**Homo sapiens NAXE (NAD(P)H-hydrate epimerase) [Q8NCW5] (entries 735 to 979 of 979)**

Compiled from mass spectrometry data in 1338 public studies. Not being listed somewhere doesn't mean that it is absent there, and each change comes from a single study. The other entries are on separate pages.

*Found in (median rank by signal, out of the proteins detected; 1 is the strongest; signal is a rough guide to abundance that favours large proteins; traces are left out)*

- 451Lu cells; no. 2200 of 4000 (1 study)
- HPNE cells; no. 2500 of 4900 (1 study)
- trophectoderm stem cells; no. 2000 of 3000 (1 study)
- CuFi-5 cells; no. 2200 of 3700 (1 study)
- BxPC-3 cells; no. 2100 of 3300 (3 studies, 1300 to 2100)
- thoracic aorta; no. 3000 of 6800 (1 study)
- foreskin fibroblasts; no. 2600 of 5100 (2 studies, 1600 to 3600)
- iPSC-derived podocytes; no. 2100 of 3400 (1 study)
- Flp-In T-REx 293 cells; no. 3300 of 8300 (1 study)
- ERα-CALUX cells; no. 2500 of 4700 (1 study)
- induced regulatory T cells; no. 2200 of 3500 (1 study)
- adipose-derived stem cells; no. 2100 of 3100 (1 study)
- AML blasts; no. 2800 of 5800 (2 studies, 2300 to 3400)
- glioblastoma primary cells; no. 2100 of 3200 (1 study)
- bone marrow mesenchymal stem cells; no. 2800 of 5500 (2 studies, 660 to 4900)
- trophectoderm-like cells; no. 3500 of 8600 (1 study)
- HFFF-TERT fibroblasts (Homo sapiens with human cytomegalovirus); no. 2900 of 5800 (1 study)
- neuroepithelial stem cells; no. 2200 of 3200 (1 study)
- NBL-S cells; no. 2400 of 3900 (1 study)
- RH36 cells; no. 2500 of 4300 (1 study)
- KM12 cells; no. 3100 of 6700 (1 study)
- Burkitt lymphoma tumor; no. 2700 of 4900 (1 study)
- fibroblasts; no. 3200 of 6800 (5 studies, 2500 to 4400)
- HEK293T cells (Homo sapiens with Severe acute respiratory syndrome coronavirus 2); no. 2800 of 5200 (1 study)
- ileum; no. 2400 of 3500 (1 study)
- liver spheroids; no. 3100 of 5900 (1 study)
- liver sinusoidal endothelial cells; no. 3400 of 6800 (1 study)
- perirhinal cortex; no. 2900 of 4900 (1 study)
- trophoblast stem cells; no. 3000 of 5200 (2 studies, 2900 to 3100)
- HSMM-C3 cells; no. 2700 of 4100 (1 study)
- embryoid bodies; no. 3700 of 7200 (1 study)
- iPSC-derived microglia; no. 3500 of 6500 (3 studies, 990 to 4200)
- HK-2 cells (Homo sapiens with Severe acute respiratory syndrome coronavirus 2); no. 2900 of 4300 (1 study)
- KM12C cells; no. 3700 of 6800 (1 study)
- fibroblasts (Homo sapiens with Human betaherpesvirus 5); no. 3800 of 6900 (1 study)
- hepatic stellate cells; no. 3700 of 6400 (1 study)
- pluripotent stem cells; no. 3500 of 5600 (1 study)
- MD55A3 cells; no. 4200 of 7700 (1 study)
- osteosarcoma cells; no. 4200 of 7100 (1 study)
- metastatic pancreatic ductal adenocarcinoma tumor; no. 4200 of 7000 (1 study)
- osteoblasts; no. 4300 of 7100 (1 study)
- giant cell tumor of bone cells; no. 4300 of 7000 (1 study)
- KBM-7 cells; no. 4700 of 7500 (1 study)

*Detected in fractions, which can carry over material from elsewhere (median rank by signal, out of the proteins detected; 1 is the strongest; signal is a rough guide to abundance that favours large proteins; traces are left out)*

- IMR-90 cells, soluble fraction; no. 340 of 7100 (1 study)
- THP-1 cells, culture medium; no. 180 of 2000 (1 study)
- LS1034 cells, culture medium; no. 340 of 5700 (1 study)
- A549 cells, late endosomes (Homo sapiens with Influenza A virus); no. 420 of 7200 (1 study)
- retina, lysis buffer extract; no. 340 of 4400 (1 study)
- glioblastoma cells, culture medium; no. 280 of 2300 (1 study)
- SW480 cells, culture medium; no. 360 of 3700 (2 studies, 280 to 430)
- pancreatic ductal adenocarcinoma cells, secretome; no. 340 of 3100 (1 study)
- HEK293F cells, cytosol; no. 330 of 2900 (1 study)
- HPDE cells, culture medium; no. 270 of 2000 (1 study)
- HEK293F cells, cytoplasm; no. 500 of 5700 (1 study)
- hippocampus, lysis buffer extract; no. 450 of 4300 (1 study)
- pancreatic cancer stem cells, culture medium; no. 270 of 1400 (1 study)
- SH-SY5Y cells, mitochondria; no. 410 of 3000 (1 study)
- U2OS cells, mitochondrial membranes; no. 460 of 3600 (1 study)
- H522 cells, culture medium; no. 280 of 1300 (1 study)
- hippocampus, RIPA buffer extract; no. 530 of 4200 (1 study)
- breast cancer cell lines, culture medium; no. 310 of 1500 (1 study)
- A549 cells, early endosomes (Homo sapiens with Influenza A virus); no. 710 of 7400 (1 study)
- HEK293F cells, microsomes; no. 500 of 3500 (1 study)
- angular gyrus, sarkosyl-insoluble fraction; no. 540 of 4000 (1 study)
- HEK293 cells, soluble fraction; no. 570 of 4300 (1 study)
- HEK293 cells, culture medium; no. 310 of 1300 (1 study)
- HNSCC cell lines, culture medium; no. 480 of 3000 (1 study)
- MIA PaCa-2 cells, soluble fraction; no. 400 of 2000 (1 study)
- apoptotic bodies, extracellular vesicles; no. 420 of 2200 (1 study)
- lung cancer cell lines, culture medium; no. 590 of 4100 (1 study)
- PANC-1 cells, culture medium; no. 370 of 1600 (1 study)
- blood, depleted of abundant proteins; no. 300 of 1100 (1 study)
- urine, extracellular vesicles; no. 500 of 2700 (3 studies, 480 to 670)
- SUIT-2 cells, culture medium; no. 420 of 1900 (1 study)
- MOLM-13 cells, mitochondria; no. 450 of 2100 (1 study)
- HT-29 cells, culture medium; no. 480 of 2200 (1 study)
- retina, RIPA buffer extract; no. 720 of 4600 (1 study)
- IMR-90 cells, insoluble fraction; no. 910 of 7300 (1 study)
- HEK293T cells, mitochondria; no. 570 of 2800 (3 studies, 440 to 570)
- HCT116 cells, culture medium; no. 530 of 2400 (2 studies, 410 to 660)
- AsPC-1 cells, culture medium; no. 400 of 1300 (1 study)
- MIA PaCa-2 cells, culture medium; no. 560 of 2500 (1 study)
- spinal cord, synaptoneurosomes; no. 820 of 5500 (1 study)
- HCT116 cells, cytoplasm; no. 630 of 3000 (2 studies, 560 to 710)
- U2OS cells, mitochondria; no. 530 of 2100 (1 study)
- frontal cortex, aggregate-depleted supernatant; no. 460 of 1500 (1 study)
- Caco-2 cells, culture medium; no. 540 of 2100 (2 studies, 440 to 640)
- fibroblasts, cytosol (Homo sapiens with Murine respirovirus); no. 910 of 5900 (1 study)
- fibroblasts, cytosol; no. 930 of 6100 (1 study)
- HEK293 cells, cytosol; no. 710 of 3500 (1 study)
- LoVo cells, culture medium; no. 570 of 2100 (1 study)
- HEK293 cells, mitochondria; no. 660 of 2900 (5 studies, 200 to 820)
- COLO 205 cells, culture medium; no. 590 of 2200 (1 study)
- foreskin fibroblasts, nucleus; no. 840 of 4500 (1 study)
- colorectal cancer organoids, culture medium; no. 790 of 3700 (1 study)
- MDA-MB-468 cells, culture medium; no. 650 of 2400 (1 study)
- K562 cells, mitochondria soluble fraction; no. 620 of 2200 (1 study)
- foreskin fibroblasts, cytoplasm; no. 1000 of 5900 (1 study)
- white matter, extracellular vesicles; no. 820 of 3500 (1 study)
- U2OS cells, mitochondria-enriched membranes; no. 880 of 3900 (1 study)
- MDA-MB-231 cells, culture medium; no. 700 of 2500 (2 studies, 560 to 850)
- colorectal cancer cell lines, culture medium; no. 910 of 4100 (1 study)
- cerebral cortex, synaptoneurosomes; no. 1100 of 5400 (1 study)
- BEAS-2B cells, cytoplasm; no. 990 of 3800 (1 study)
- pancreatic cancer cell lines, culture medium; no. 1000 of 4100 (1 study)
- MDA-MB-231 cells, cytosol; no. 1100 of 4200 (1 study)
- LAPC-4 cells, extracellular vesicles; no. 1300 of 5600 (1 study)
- HBEC34-KT cells, culture medium; no. 1400 of 5000 (1 study)
- metastatic melanoma tissue, extracellular vesicles; no. 1600 of 6000 (1 study)
- engineered vascular tissue, soluble extract; no. 2100 of 8100 (1 study)

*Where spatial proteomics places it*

- cytosol (UniProt gives mitochondrion and secreted); U2OS cells, SGBS adipocytes, SGBS preadipocytes, iPSC-CMs, A549 cells
- mitochondrion; MRC-5 cells, fibroblasts, HEK293 cells

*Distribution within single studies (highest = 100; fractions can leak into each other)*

- prostate cancer cell lines 100, autonomic ganglia cancer cell lines 98, bone cancer cell lines 63, skin cancer cell lines 62, down to thyroid cancer cells 27
- SK-BR-3 cells 100, HCC1937 cells 62, LCC2 cells 61, HCC1569 cells 58, down to BT-549 cells 40
- T47D cells 100, HCC38 cells 64, SUM149PT cells 62, BT-20 cells 60, down to CAL-51 cells 41
- T47D cells 100, HCC1937 cells 76, BT-20 cells 48, MCF7 cells 39, down to MDA-MB-415 cells 24
- MM6 cells 100, Mono-Mac-6 cells 88, OCI-AML3 cells 83, ME-1 cells 71, down to SD-1 cells 27
- A375 cells 100, G-361 cells 97, SH-4 cells 78, SK-MEL-1 cells 60, down to RPMI-7951 cells 19
- MN-60 cells 100, LC4-1 cells 93, COG-LL-394h cells 89, Kasumi-9 cells 87, down to CCRF-SB cells 41
- TT cells 100, COR-L24 cells 47, KYSE-270 cells 9, SU.86.86 cells 5
- skull 100, vertebra 78, pelvis 47
- HEK293T cells 100, HCT116 cells 80, U2OS cells 71, RPE1 cells 55
- HuH-1 cells 100, PLC/PRF/5 cells 81, SNU-182 cells 78, HLF cells 51, down to PH5CH hepatocytes 39
- NCI-H2030 cells 100, NCI-H1975 cells 92, BLM cells 67, A431 cells 66, down to LPS141 cells 19
- lung cancer cell lines culture medium 100, colorectal cancer cell lines culture medium 61, pancreatic cancer cell lines culture medium 49, cancer-associated fibroblasts culture medium 44
- Panc 10.05 cells 100, MIA PaCa-2 cells 93, AsPC-1 cells 85, SW1990 cells 70, down to PANC-1 cells 49
- HuH-1 cells 100, PLC/PRF/5 cells 81, SNU-182 cells 77, HLF cells 50, down to PH5CM-LTb1 cells 30
- NCI-H23 cells culture medium 100, NCI-H1975 cells culture medium 48, NCI-H1437 cells culture medium 38
- astrocytes 100, GIN8 cells 90, GIN31 cells 56, GIN28 cells 39
- OVSAHO cells 100, KURAMOCHI cells 52, A2780 cells 37, NIH:OVCAR-3 cells 26, down to ES-2 cells 16
- fractions of neural stem cells: cytosol 100, whole 90, nucleus 31
- MCF10A cells 100, BT-549 cells 55, MDA-MB-231 cells 43
- fractions of HEK293T cells: SEC61b-positive ER membrane vesicles 100, whole 64, microsomes 48
- fractions of MDA-MB-231 cells: motile vesicles 100, large extracellular vesicles 67, blebbisomes 57, small extracellular vesicles 11

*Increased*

- 22Rv1 prostate cancer cells vs benign RWPE-1 cells, both in MEM, in human 22Rv1 prostate cancer cells vs human RWPE-1 benign prostate epithelial cells: 3.6-fold (n=3)
- 24 h after induction vs uninduced, both DMSO vehicle, in chromatin fraction of human BLaER1 cells: 2.1-fold (n=3)
- 100 µM paraquat (24 h) vs untreated, in primary human brain microvascular endothelial cells expanded in culture: 1.6-fold (n=3)
- triple-negative breast tumor vs matched adjacent non-tumor tissue, in surgically resected breast tissue from patients with triple-negative breast cancer: 1.6-fold (n=9)
- SARS-CoV-2 infection (24 h) vs mock, in human Calu-3 cells: 1.4-fold (n=3)
- conversion into adipocyte-like cells vs non-converted fibroblasts, in normal human dermal fibroblasts cultured in vitro: 2.9-fold (n=6)
- 30 days of differentiation vs undifferentiated stem cells, in human neocortex-derived neuroepithelial stem cell cultures: 12-fold (n=3)
- 60 days of differentiation vs undifferentiated stem cells, in human neocortex-derived neuroepithelial stem cell cultures: 4.3-fold (n=3)
- 120 days of differentiation vs undifferentiated stem cells, in human neocortex-derived neuroepithelial stem cell cultures: 4.5-fold (n=2)
- miR-497-5p mimic vs negative control mimic, in human DLD-1 colorectal cancer cells: 1.5-fold (n=3)
- Barrett's esophagus vs normal esophagus, in esophageal biopsies from humans: 1.9-fold (n=5)
- STIL vs FOXJ1-negative epithelium, in laser-microdissected epithelial cells from human fallopian tube lesions and high-grade serous carcinoma: 1.7-fold (n=8)
- invasive carcinoma vs FOXJ1-negative epithelium, in laser-microdissected epithelial cells from human fallopian tube lesions and high-grade serous carcinoma: 1.7-fold (n=6)
- gefitinib-resistant HCC827/GR vs parental HCC827, in human HCC827 lung adenocarcinoma cells: 1.7-fold (n=3)
- day 12 of hepatogenic differentiation vs day 0 undifferentiated, in human induced pluripotent stem cells undergoing hepatogenic differentiation: 1.7-fold (n=4)
- day 12 of HC3X differentiation vs day 0 undifferentiated, in human induced pluripotent stem cells undergoing hepatogenic differentiation: 2.2-fold (n=4)
- day 20 of HC3X differentiation vs day 0 undifferentiated, in human induced pluripotent stem cells undergoing hepatogenic differentiation: 3-fold (n=4)
- Torin2 (24 h) vs DMSO, in human HMC3 microglial cells: 1.6-fold (n=3)
- PHD2 and GSTP1 double knockout vs control, in human HT29 colorectal cancer cells: 1.8-fold (n=3)
- ionizing radiation-induced senescence vs proliferating cells, in human hTERT RPE-1 retinal pigment epithelial cells: 1.6-fold (n=4)
- PHLDA1 silencing vs control shRNA, in human IMR-32 neuroblastoma cells stably transduced with shRNA lentivirus: 1.6-fold (n=5)
- Inflachromene (5 days) vs untreated, in proliferative early-passage human IMR90 lung fibroblasts: 2.2-fold (n=3)
- induced hepatocytes vs iPSCs, both control, in induced hepatocytes differentiated from human iPSCs in culture vs human induced pluripotent stem cells: 1.8-fold (n=5)
- day 60 vs day 5 of maturation, wild type, in human iPSC-derived cardiomyocytes: 6.7-fold (n=3)
- day 10 of neuronal differentiation vs undifferentiated iPSCs, in human KOLF2.1J iPSCs differentiated into neurons in culture: 1.9-fold (n=5)
- day 14 of neuronal differentiation vs undifferentiated iPSCs, in human KOLF2.1J iPSCs differentiated into neurons in culture: 2.2-fold (n=5)
- day 21 of neuronal differentiation vs undifferentiated iPSCs, in human KOLF2.1J iPSCs differentiated into neurons in culture: 2.1-fold (n=5)
- day 28 of neuronal differentiation vs undifferentiated iPSCs, in human KOLF2.1J iPSCs differentiated into neurons in culture: 1.8-fold (n=5)
- day 21 of differentiation vs day 0 iPSCs, in human Ff-I01 iPSCs differentiated into hepatocyte-like cells in 2D culture: 1.3-fold (n=3)
- LNCaP prostate cancer cells vs benign RWPE-1 cells, both in MEM, in human LNCaP prostate cancer cells vs human RWPE-1 benign prostate epithelial cells: 2.9-fold (n=3)
- day 15 of differentiation vs day 0, wild type, in human LUHMES cells differentiated towards neurons in culture: 2.2-fold (n=3)
- E14 (1 µM, 18 h) vs DMSO, in human MM.1S multiple myeloma cells: 1.5-fold (n=4)
- RMC-7977 (168 h) vs DMSO, in human PANC-1 pancreatic cancer cells: 1.7-fold (n=3)
- 5 uM brequinar (7 days) vs DMSO, in human PaTu-8902 pancreatic cancer cells: 1.7-fold (n=3)
- day 3 vs day 0 of neuronal induction, 2D culture, in human ReNcell neural stem cells differentiated into neurons: 1.7-fold (n=2)
- day 8 vs day 0 of neuronal induction, 2D culture, in human ReNcell neural stem cells differentiated into neurons: 2.3-fold (n=2)
- day 18 vs day 0 of neuronal induction, 2D culture, in human ReNcell neural stem cells differentiated into neurons: 2.5-fold (n=2)
- 10 µM TBBPS vs DMSO (8 days), in in vitro differentiated human SGBS adipocytes: 1.7-fold (n=4)
- FT671 vs DMSO, undifferentiated, in human SH-SY5Y neuroblastoma cells: 2.2-fold (n=3)
- retinoic acid then retinoic acid plus TPA in 3% FBS for 6 days vs undifferentiated, in human SH-SY5Y neuroblastoma cells: 1.5-fold (n=3)
- differentiation for 10 days vs undifferentiated, wild type, in human SH-SY5Y neuroblastoma cells: 1.8-fold (n=3)
- abrocitinib 4 weeks vs before treatment, lesional skin, in skin tape strips from adults with moderate-to-severe atopic dermatitis, abrocitinib arm: 2.9-fold (n=11)
- leiomyosarcoma vs undifferentiated pleomorphic sarcoma, in formalin-fixed paraffin-embedded soft tissue sarcoma tumours from patients: 1.9-fold (n=10)
- synovial sarcoma vs undifferentiated pleomorphic sarcoma, in formalin-fixed paraffin-embedded soft tissue sarcoma tumours from patients: 1.7-fold (n=8)
- 2% DMSO vs N2B27 medium without DMSO, in human naive pluripotent stem cells differentiated in 2D culture toward trophectoderm: 1.6-fold

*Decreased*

- TGS1 knockdown vs control shRNA, in human acute myeloid leukaemia cells: 1.6-fold (n=3)
- EBV infection (2 days) vs uninfected, in primary B cells isolated from human peripheral blood and cultured: 1.3-fold (n=3)
- EBV infection (4 days) vs uninfected, in primary B cells isolated from human peripheral blood and cultured: 1.9-fold (n=3)
- EBV infection (7 days) vs uninfected, in primary B cells isolated from human peripheral blood and cultured: 1.9-fold (n=3)
- EBV infection (14 days) vs uninfected, in primary B cells isolated from human peripheral blood and cultured: 2-fold (n=3)
- EBV infection (28 days) vs uninfected, in primary B cells isolated from human peripheral blood and cultured: 1.8-fold (n=3)
- BT-549 triple-negative breast cancer cells vs non-tumorigenic MCF-10A cells, in human BT-549 breast cancer cells vs human MCF-10A breast epithelial cells: 1.8-fold (n=9)
- toxic epidermal necrolysis vs healthy skin, in pan-cytokeratin-positive keratinocytes laser-microdissected from FFPE skin biopsies of people: 1.5-fold (n=5)
- 5 µM FRB44 vs untreated, in patient-derived GNS166 glioma stem cells cultured as adherent neural stem cell cultures: 1.5-fold (n=4)
- CSC-enriched spheroids in serum-free 3D culture vs adherent parental cells in serum-containing medium, in human HCT116 colorectal cancer cells: 2.8-fold (n=3)
- MG132 (from 2 h after infection) vs no MG132, in vaccinia virus infection at 12 h, in human HFFF-TERT fibroblasts: 1.4-fold (n=3)
- aneurysm tissue without thrombus vs control aorta, in infrarenal abdominal aorta tissue from human adults: 1.7-fold (n=5)
- JC polyomavirus infection (day 28) vs mock infection, in small extracellular vesicles from the supernatant of human iPSC-derived astrocytes: 1.8-fold (n=4)
- day 7 of differentiation vs day 0 iPSCs, in human Ff-I01 iPSCs differentiated into hepatocyte-like cells in 2D culture: 1.8-fold (n=3)
- day 9 of differentiation vs day 0 iPSCs, in human Ff-I01 iPSCs differentiated into hepatocyte-like cells in 2D culture: 1.5-fold (n=3)
- day 11 of differentiation vs day 0 iPSCs, in human Ff-I01 iPSCs differentiated into hepatocyte-like cells in 2D culture: 1.4-fold (n=3)
- day 13 of differentiation vs day 0 iPSCs, in human Ff-I01 iPSCs differentiated into hepatocyte-like cells in 2D culture: 1.3-fold (n=3)
- chronic BRAF-inhibitor resistant vs parental, both DMSO-treated, in human K029A melanoma cells: 2.1-fold (n=3)
- MDA-MB-231 triple-negative breast cancer cells vs non-tumorigenic MCF-10A cells, in human MDA-MB-231 breast cancer cells vs human MCF-10A breast epithelial cells: 2.3-fold (n=9)
- wild-type COX4I1 cDNA vs empty vector, in mitochondria isolated from COX4I1-knockout human MOLM-13 leukemia cells: 1.7-fold (n=3)
- TGF-beta (24 h) vs unstimulated, in human NCI-H1975 lung carcinoma cells: 1.6-fold (n=3)
- HPV8-E7 wild type vs empty vector, in culture supernatant of human N/TERT keratinocytes grown on fibronectin: 1.7-fold (n=6)
- pancreatic ductal adenocarcinoma vs normal, in formalin-fixed paraffin-embedded pancreas tissue from people: 1.6-fold (n=9)
- 2 days after wounding vs 1 day after wounding, in full-thickness skin biopsies from leg wounds of healthy older adults: 1.3-fold (n=14)
- MZ1-resistant vs parental, in human SUM159 breast cancer cells: 1.7-fold (n=4)

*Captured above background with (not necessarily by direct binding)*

- alkyne probe ABP816 pull-down vs DMSO, in streptavidin pull-downs of probe-labelled HEK293 cell lysate: quantified only in Probe ABP816 (n=3)
- alkyne probe ABP865 pull-down vs DMSO, in streptavidin pull-downs of probe-labelled HEK293 cell lysate: quantified only in Probe ABP865 (n=3)
- RIPK2-miniTurbo pull-down vs GFP-miniTurbo, both DMSO, in streptavidin pull-downs of miniTurbo proximity labelling in human Flp-In T-REx 293 cells: 2-fold (n=3)
- GFP-NRBP1 pull-down vs wild-type cells (no GFP), untreated, in anti-GFP pull-downs from human HEK293 cells: 5.5-fold (n=5, technical repeats)
- GFP-NRBP1 pull-down vs wild-type cells (no GFP), both treated with 0.5 M sorbitol for 30 min, in anti-GFP pull-downs from human HEK293 cells: 3.3-fold (n=5, technical repeats)
- CPOX-HA pull-down vs mock, in anti-HA pull-downs from human HEK293 cells: 5-fold (n=4)
- EMC1-myc (Bpa variants) pull-down vs empty vector control, in anti-myc pull-downs from human HEK293T cells: 3.3-fold (n=4)
- AFG3L2-His pull-down vs cells without His-tagged bait, in anti-His pull-downs from human HEK293T Flp-In T-REx cells after DSP cross-linking and digitonin lysis: 2.7-fold (n=4)
- Cav-1 pull-down vs IgG isotype control pull-down, in anti-Cav-1 pull-downs from human XG-21 myeloma cells vs anti-IgG isotype control pull-downs from human XG-21 myeloma cells: quantified only in Cav-1 IP (n=5)

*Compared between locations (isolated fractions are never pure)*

- late vs early endosomes, infected without amphotericin B, in Homo sapiens A549 cells: 2.2-fold higher (n=3)
- primary adipocytes vs stromal vascular fraction, in Homo sapiens: 1.9-fold lower (n=7)
- blood outgrowth endothelial cells vs umbilical vein endothelial cells, both untreated, in Homo sapiens: 1.7-fold lower (n=3)
- density fraction 4 (endo-lysosomal-enriched EVs) vs fraction 1 (plasma membrane-enriched EVs), in extracellular vesicles isolated by density gradient from postmortem brain tissue of individuals with Alzheimer's disease: 2.7-fold lower (n=8)
- CAF secretome vs colorectal cancer cell secretome, in Homo sapiens culture medium: 1.4-fold lower (n=9)
- nucleus vs cytosol, resting cells, in Homo sapiens CD4+ T cells: 3.4-fold lower (n=3)
- membrane/organelle fraction vs cytosol, resting cells, in Homo sapiens CD4+ T cells: 1.8-fold lower (n=3)
- isolated cerebral vessels vs bulk cortical tissue, in cortical brain tissue of healthy adult humans: 5.4-fold lower (n=4)
- nucleus vs cytoplasm in mock-infected cells, in Homo sapiens cultured cells: 7.6-fold lower (n=4)
- supermeres vs extracellular vesicle pellet, 2D culture, in conditioned medium of human DiFi colorectal cancer cells: quantified only in Supermere 2D (n=3)
- supermeres vs extracellular vesicle pellet, 3D culture, in conditioned medium of human DiFi colorectal cancer cells: 7.6-fold higher (n=3)
- FOXJ1-positive vs FOXJ1-negative epithelium, in laser-microdissected epithelial cells from human fallopian tube lesions and high-grade serous carcinoma: 1.6-fold lower (n=25)
- nuclear fraction vs cytoplasmic fraction, in Homo sapiens HEK293F cells: 18-fold lower (n=4)
- microsomes vs cell lysate, in human HEK293T cells expressing cleavable epitope-tagged SEC61b: 1.4-fold lower (n=3)
- hepatic stellate cells vs hepatocytes, in Homo sapiens: 2.3-fold lower (n=3)
- HT-29 cells vs iPSCs, in Homo sapiens: 1.6-fold higher (n=3)
- hiPS cells vs HEK293 cells, both carrying inducible KRAB-dCas9, in Homo sapiens: 1.6-fold lower (n=3)
- KURAMOCHI vs OVSAHO cells, in Homo sapiens: 1.9-fold lower (n=6)
- KURAMOCHI vs NIHOVCAR3 cells, in Homo sapiens: 2-fold higher (n=6)
- KURAMOCHI vs CAOV3 cells, in Homo sapiens: 2-fold higher (n=6)
- liver sinusoidal endothelial cells vs hepatocytes, in Homo sapiens: 2.8-fold lower (n=3)
- MoVes vs small EVs, in extracellular vesicles from human MDA-MB-231 breast cancer cells: 9.4-fold higher (n=3)
- monocytes vs CD8+ T cells, in Homo sapiens: 2-fold lower (n=4)
- nucleus vs whole cell input, in human neural stem cells: 2.9-fold lower (n=4)
- nucleus vs cytosol, in human neural stem cells: 3.3-fold lower (n=4)
- PC3 vs 22RV1 cells, both vehicle controls in full medium, in Homo sapiens: 3.9-fold lower (n=2)
- RKO cells vs iPSCs, in Homo sapiens: 1.7-fold higher (n=3)
- skull vs pelvis, in Homo sapiens: 2.1-fold higher (n=15)
- small extracellular vesicles vs cell lysate, in human SW480 colorectal cancer cells: 1.6-fold higher (n=3)
- small membrane-bound remnants vs cell lysate, in human SW480 colorectal cancer cells: 1.9-fold lower (n=3)

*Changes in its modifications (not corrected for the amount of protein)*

- K269 acetylation (Q8NCW5): HDAC3 knockout with catalytically inactive HDAC3 vs wild type, in human HAP1 cells: 1.4-fold lower (n=3)
- Y255 phosphorylation (Q8NCW5): pancreatic tumor vs non-tumor tissue, in human pancreatic tissue: 2.6-fold lower (n=15)